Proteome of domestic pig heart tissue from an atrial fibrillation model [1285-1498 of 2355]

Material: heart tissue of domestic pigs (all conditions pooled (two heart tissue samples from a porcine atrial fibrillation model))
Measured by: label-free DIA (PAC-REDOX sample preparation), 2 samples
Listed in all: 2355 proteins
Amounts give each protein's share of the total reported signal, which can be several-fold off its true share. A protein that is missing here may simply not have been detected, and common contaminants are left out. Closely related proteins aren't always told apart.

ATP-dependent 6-phosphofructokinase (PFKP) — 57 ppm
Protein NDRG4 (NDRG4) — 56 ppm
Ig-like domain-containing protein (A0A075B7J0) — 56 ppm
Proteasome subunit alpha type (PSMA5) — 56 ppm
Protein disulfide-isomerase A4 (PDIA4) — 56 ppm
ADP-ribosylation factor-like protein 3 (ARL3) — 56 ppm
Valine--tRNA ligase (VARS1) — 56 ppm
Neurolysin, mitochondrial (NLN) — 56 ppm
6-phosphogluconolactonase (PGLS) — 56 ppm
Aldehyde dehydrogenase 1A1 (ALDH1A1) — 56 ppm
Pleckstrin homology domain containing A7 (PLEKHA7) — 56 ppm
Mitochondrial import inner membrane translocase subunit Tim21 (TIMM21) — 56 ppm
Calcium voltage-gated channel auxiliary subunit alpha2delta 1 (CACNA2D1) — 56 ppm
Growth factor receptor-bound protein 2 (GRB2) — 55 ppm
RING-type E3 ubiquitin transferase (TRIM55) — 55 ppm
Cell surface glycoprotein MUC18 (MCAM) — 55 ppm
Acylglycerol kinase, mitochondrial (AGK) — 55 ppm
SPRY domain-containing protein 4 (SPRYD4) — 55 ppm
GDP-mannose 4,6 dehydratase (GMDS) — 55 ppm
Myeloperoxidase (MPO) — 55 ppm
Translation initiation factor IF-2, mitochondrial (MTIF2) — 55 ppm
Large ribosomal subunit protein P1 (RPLP1) — 55 ppm
FUS RNA binding protein (FUS) — 55 ppm
N-acylneuraminate cytidylyltransferase (CMAS) — 55 ppm
Mitofusin 2 (MFN2) — 55 ppm
Programmed cell death protein 5 (PDCD5) — 54 ppm
Sulfide:quinone oxidoreductase, mitochondrial (SQOR) — 54 ppm
Hsp90 co-chaperone Cdc37 (CDC37) — 54 ppm
Ras-related protein Rab-3A (RAB3A) — 54 ppm
Serine/threonine-protein phosphatase (PPP3CA) — 54 ppm
Myosin-10 (A0A287AMU3) — 54 ppm
Phenylalanine--tRNA ligase beta subunit (FARSB) — 54 ppm
Profilin (PFN2) — 54 ppm
Protein disulfide-isomerase TMX3 (TMX3) — 54 ppm
Transcription factor COE1 (EBF1) — 54 ppm
A0A5G2QFU2 — 54 ppm
Endoglin (ENG) — 54 ppm
Heteroous nuclear ribonucleoprotein R (HNRNPR) — 54 ppm
Proteasome subunit beta type-7 (PSMB7) — 54 ppm
Large ribosomal subunit protein uL11m (MRPL11) — 54 ppm
Myocardial zonula adherens protein (MYZAP) — 53 ppm
Complement component C7 (C7) — 53 ppm
EF-hand domain family member D2 (EFHD2) — 53 ppm
V-type proton ATPase subunit a (ATP6V0A1) — 53 ppm
Alpha-2-macroglobulin receptor-associated protein (LRPAP1) — 53 ppm
Protein phosphatase 1A (PPM1A) — 53 ppm
Mitochondrial intermediate peptidase (MIPEP) — 52 ppm
Cytochrome c oxidase subunit (COX6A1) — 52 ppm
Lamin-B2 (LMNB2) — 52 ppm
Lectin, mannose binding 1 (LMAN1) — 52 ppm
Methylmalonyl-CoA epimerase, mitochondrial (MCEE) — 52 ppm
Arp2/3 complex 34 kDa subunit (ARPC2) — 52 ppm
CD177 molecule (CD177) — 52 ppm
Prefoldin subunit 2 (PFDN2) — 52 ppm
Wiskott-Aldrich syndrome protein family member (WASF2) — 52 ppm, seen in 1 of 2
1-acylglycerol-3-phosphate O-acyltransferase 5 (AGPAT5) — 52 ppm
Neutral alpha-glucosidase AB (GANAB) — 52 ppm
Heteroous nuclear ribonucleoprotein L (HNRNPL) — 52 ppm
Small ribosomal subunit protein uS17m (MRPS17) — 52 ppm
Protein phosphatase 1 regulatory subunit 7 (PPP1R7) — 52 ppm
Guanine nucleotide-binding protein subunit gamma (GNG7) — 52 ppm
Transaldolase (TALDO1) — 52 ppm
Radixin (RDX) — 51 ppm
Fibromodulin (FMOD) — 51 ppm
Complement C1q and tumor necrosis factor-related protein 9A (LOC110258312) — 51 ppm
Serine/threonine-protein phosphatase 2A activator (PTPA) — 51 ppm
Nipsnap homolog 3B (NIPSNAP3B) — 51 ppm
Nucleosome assembly protein 1 like 1 (NAP1L1) — 50 ppm
calcium/calmodulin-dependent protein kinase (CAMK2B) — 50 ppm
Glutamine--tRNA ligase (QARS1) — 50 ppm
Actin-related protein 2/3 complex subunit 5 (ARPC5L) — 50 ppm
E2 ubiquitin-conjugating enzyme (UBE2L3) — 50 ppm
Proteasome subunit alpha type (PSMA2) — 50 ppm
Diablo IAP-binding mitochondrial protein (DIABLO) — 50 ppm
Thimet oligopeptidase (THOP1) — 50 ppm
Chromosome 4 C8orf82 homolog (C4H8orf82) — 50 ppm
Protein transport protein SEC23 (SEC23A) — 50 ppm
Striatin (STRN) — 50 ppm
Homer protein homolog 1 (HOMER1) — 50 ppm
E3 ubiquitin-protein ligase RNF168 (RNF168) — 50 ppm
26S proteasome non-ATPase regulatory subunit 9 (PSMD9) — 50 ppm
Nipsnap homolog 3B (NIPSNAP3A) — 50 ppm
A0A4X1U4D4 — 50 ppm
Armadillo repeat-containing X-linked protein 3 (ARMCX3) — 50 ppm
Calcium binding protein 39 (CAB39) — 50 ppm
Leucine-rich repeat-containing protein 59 (LRRC59) — 49 ppm
Eukaryotic translation initiation factor 4 gamma 1 (EIF4G1) — 49 ppm
Coagulation factor IX (F9) — 49 ppm
Interleukin enhancer binding factor 3 (ILF3) — 49 ppm
NADPH:adrenodoxin oxidoreductase, mitochondrial (FDXR) — 49 ppm
Staphylococcal nuclease domain-containing protein (SND1) — 49 ppm
Early endosome antigen 1 (EEA1) — 49 ppm
Popeye domain-containing protein 1 (POPDC1) — 49 ppm
Magnesium-dependent phosphatase 1 (MDP1) — 49 ppm
E3 ubiquitin/ISG15 ligase TRIM25 (TRIM25) — 49 ppm
Thiol methyltransferase 1A (TMT1A) — 49 ppm
Sulfhydryl oxidase (QSOX1) — 49 ppm
Serine/arginine repetitive matrix 2 (SRRM2) — 48 ppm
Myosin-10 (F1SSA6) — 48 ppm
Large ribosomal subunit protein bL12m (MRPL12) — 48 ppm
F-box only protein 40 (FBXO40) — 48 ppm
NSFL1 cofactor p47 (NSFL1C) — 48 ppm
Translocon-associated protein subunit delta (SSR4) — 48 ppm
5'-AMP-activated protein kinase subunit beta-1 (PRKAB2) — 48 ppm
Lysocardiolipin acyltransferase 1 (LCLAT1) — 48 ppm
Eukaryotic translation initiation factor 3 subunit C (EIF3C) — 48 ppm
ATP-dependent clpX-like chaperone, mitochondrial (CLPX) — 48 ppm
Serine/threonine-protein kinase WNK1 (WNK1) — 48 ppm
RAS related 2 (RRAS2) — 48 ppm
CCN family member 2 (CCN2) — 48 ppm
Dehydrogenase/reductase SDR family member 7C (DHRS7C) — 48 ppm
Small ribosomal subunit protein mS29 (DAP3) — 48 ppm
Armadillo repeat containing 10 (ARMC10) — 48 ppm
VPS26, retromer complex component A (VPS26A) — 48 ppm
NSF attachment protein alpha (NAPA) — 47 ppm
Huntingtin interacting protein 1 (HIP1) — 47 ppm
Lysine--tRNA ligase (KARS1) — 47 ppm
Malectin (MLEC) — 47 ppm
Sideroflexin 4 (SFXN4) — 47 ppm
CD93 molecule (CD93) — 47 ppm
Phosphodiesterase (PDE3A) — 47 ppm
Dolichyl-diphosphooligosaccharide--protein glycosyltransferase subunit 2 (RPN2) — 47 ppm
RuvB-like helicase (RUVBL1) — 47 ppm
Microtubule-associated protein RP/EB family member 3 (MAPRE3) — 47 ppm
Myopalladin (MYPN) — 47 ppm
ATP-dependent Clp protease proteolytic subunit (CLPP) — 47 ppm
Eukaryotic peptide chain release factor subunit 1 (ETF1) — 47 ppm
Bis(5'-nucleosyl)-tetraphosphatase [asymmetrical] (NUDT2) — 47 ppm
PDZ and LIM domain protein 7 (PDLIM7) — 47 ppm
Zyxin (ZYX) — 47 ppm
Leukocyte surface antigen CD47 (CD47) — 47 ppm
Thioredoxin reductase 1, cytoplasmic (TXNRD1) — 46 ppm
Amine oxidase [flavin-containing] A (MAOA) — 46 ppm
Protein S100-A13 (S100A13) — 46 ppm
Retinol dehydrogenase 14 (RDH14) — 46 ppm
Platelet-activating factor acetylhydrolase IB subunit alpha (PAFAH1B1) — 46 ppm
14-3-3 protein theta (YWHAQ) — 46 ppm
Rho GTPase activating protein 1 (ARHGAP1) — 46 ppm
Calponin (CNN3) — 46 ppm
Propionate--CoA ligase (ACSS2) — 46 ppm
Eukaryotic translation initiation factor 3 subunit L (EIF3L) — 46 ppm
Protein phosphatase 1 regulatory subunit 13 like (PPP1R13L) — 46 ppm
Superoxide dismutase [Cu-Zn] (SOD3) — 46 ppm
HDGF like 3 (HDGFL3) — 46 ppm
VPS35 endosomal protein-sorting factor-like (VPS35L) — 46 ppm
Sorting nexin-3 (SNX3) — 46 ppm
Coatomer subunit gamma (COPG1) — 45 ppm
DNA repair nuclease/redox regulator APEX1 (APEX1) — 45 ppm
Calponin-2 (CNN2) — 45 ppm
Enoyl-[acyl-carrier-protein] reductase, mitochondrial (MECR) — 45 ppm
Splicing factor U2AF subunit (U2AF2) — 45 ppm
ATP synthase mitochondrial F1 complex assembly factor 2 (ATPAF2) — 45 ppm
Selenoprotein O (SELENOO) — 45 ppm
G protein-activated inward rectifier potassium channel 4 (KCNJ5) — 45 ppm
Mitochondrial ribosomal protein S34 (MRPS34) — 45 ppm
Desmocollin 2 (DSC2) — 45 ppm
Torsin-1A-interacting protein 1 (TOR1AIP1) — 45 ppm
2'-5'-oligoadenylate synthase 1 (OAS1) — 45 ppm
Galectin like (LGALSL) — 45 ppm
Transmembrane protein 164 (TMEM164) — 45 ppm
V-type proton ATPase subunit (ATP6V0D1) — 45 ppm
Sorting nexin 12 (SNX12) — 44 ppm
Family with sequence similarity 210 member B (FAM210B) — 44 ppm
RNA transcription, translation and transport factor protein (RTRAF) — 44 ppm
Inter-alpha-trypsin inhibitor heavy chain H3 (ITIH3) — 44 ppm
NmrA-like family domain-containing protein 1 (A0A287AS76) — 44 ppm
threonine--tRNA ligase (TARS1) — 44 ppm
Enoyl-CoA hydratase domain-containing protein 3, mitochondrial (ECHDC3) — 44 ppm
Catechol O-methyltransferase domain-containing protein 1 (COMTD1) — 44 ppm
Fructose-1,6-bisphosphatase 1 (FBP1) — 44 ppm
Eukaryotic translation initiation factor 3 subunit H (EIF3H) — 44 ppm
ADP-ribosylation factor-like protein 8B (ARL8B) — 44 ppm
Large ribosomal subunit protein eL21 (RPL21) — 44 ppm
Alpha-L-fucosidase (FUCA1) — 44 ppm
Prefoldin subunit 6 (PFDN6) — 44 ppm
NADH dehydrogenase (ubiquinone) complex I, assembly factor 6 (NDUFAF6) — 43 ppm
Leucine carboxyl methyltransferase 1 (LOC100626661) — 43 ppm
Potassium channel tetramerization domain containing 12 (KCTD12) — 43 ppm
Aminoacyl tRNA synthetase complex interacting multifunctional protein 1 (AIMP1) — 43 ppm
Deoxyuridine 5'-triphosphate nucleotidohydrolase (DUT) — 43 ppm
Calumenin (CALU) — 43 ppm
Catenin delta 1 (CTNND1) — 43 ppm
NIF3-like protein 1 (NIF3L1) — 43 ppm
CYFIP related Rac1 interactor A (CYRIA) — 43 ppm
LanC-like protein 2 (LANCL2) — 43 ppm
Liver carboxylesterase (Q29550) — 43 ppm
Eukaryotic translation initiation factor 3 subunit K (EIF3K) — 43 ppm
COP9 signalosome complex subunit 4 (COPS4) — 43 ppm
Transmembrane protein 126A (TMEM126A) — 42 ppm
Dolichyl-diphosphooligosaccharide--protein glycosyltransferase subunit STT3A (CHEK1) — 42 ppm
Sushi domain containing 2 (SUSD2) — 42 ppm
Lysosomal acid glucosylceramidase (GBA1) — 42 ppm
Abhydrolase domain containing 10, depalmitoylase (ABHD10) — 42 ppm
PDGFA associated protein 1 (PDAP1) — 42 ppm
SLA class II histocompatibility antigen, DQ haplotype C alpha chain (P15980) — 42 ppm
Complement factor I (CFI) — 42 ppm
Coatomer subunit delta (ARCN1) — 42 ppm
Vesicle associated membrane protein 3 (VAMP3) — 42 ppm
GDP-fucose protein O-fucosyltransferase 2 (POFUT2) — 42 ppm
Dynein light chain roadblock (DYNLRB1) — 42 ppm
Importin 7 (IPO7) — 42 ppm
Trans-2,3-enoyl-CoA reductase (TECR) — 42 ppm
26S proteasome non-ATPase regulatory subunit 7 (PSMD7) — 42 ppm
Beta-hexosaminidase (HEXA) — 41 ppm
Mitochondrial Rho GTPase (RHOT1) — 41 ppm
Resistin (RETN) — 41 ppm
Secreted frizzled-related protein 3 (FRZB) — 41 ppm
SLA class II histocompatibility antigen, DQ haplotype D beta chain (P15983) — 41 ppm
HECT and RLD domain containing E3 ubiquitin protein ligase 4 (HERC4) — 41 ppm
L-2-hydroxyglutarate dehydrogenase, mitochondrial (L2HGDH) — 41 ppm
RALY heteroous nuclear ribonucleoprotein (RALY) — 41 ppm
Scavenger receptor class B member 2 (SCARB2) — 41 ppm
Phosphoacetylglucosamine mutase (PGM3) — 41 ppm
Coatomer subunit beta' (COPB2) — 41 ppm